Bche (Carboxylic ester hydrolase), Rattus norvegicus

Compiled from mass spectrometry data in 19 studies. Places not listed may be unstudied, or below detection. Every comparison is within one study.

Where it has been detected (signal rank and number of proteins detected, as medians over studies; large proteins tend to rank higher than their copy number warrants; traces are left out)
intestinal fluid; no. 150 of 480 (1 study)
NR8383 cells; no. 960 of 6000 (1 study)
right atrium; no. 1800 of 5700 (1 study)
left atrium; no. 2000 of 5600 (1 study)
left ventricle; no. 2100 of 5400 (1 study)
right ventricle; no. 2200 of 5300 (1 study)
heart; no. 2300 of 4600 (5 studies, 1500 to 3000)
heart left ventricle; no. 2100 of 3400 (3 studies, 2000 to 2700)
primitive heart tube; no. 3200 of 7100 (1 study)
atrial cardiomyocytes; no. 3100 of 4400 (1 study)
cardiomyocytes; no. 3500 of 5500 (1 study)
neurointermediate lobe of pituitary; no. 4400 of 7000 (1 study)
heart primordium; no. 5000 of 7200 (1 study)

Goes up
bile acid diet (1% w/w, 10 days) vs control diet [colonic epithelial cells isolated from male Wistar Munich rats]: 1.5x (n=5)
doxorubicin vs saline [hearts of young Sprague-Dawley rats, males and females pooled]: 1.5x (n=6)
pregnancy (day 18 of gestation) vs non-pregnant [liver of adult female Wistar rats]: 2.4x (n=7)

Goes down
angiotumoroid (tumor cells plus microvascular fragments) vs microvascular fragment spheroid [angiotumoroids of primary rat breast tumor cells co-cultured with adipose-derived microvascular fragments in low-attachment culture vs spheroids of rat adipose-derived microvascular fragments grown in low-attachment culture]: quantified only in MVF spheroid (n=4)
Tbx18 transduction vs GFP transduction [neonatal rat ventricular myocytes in culture]: 1.8x (n=5)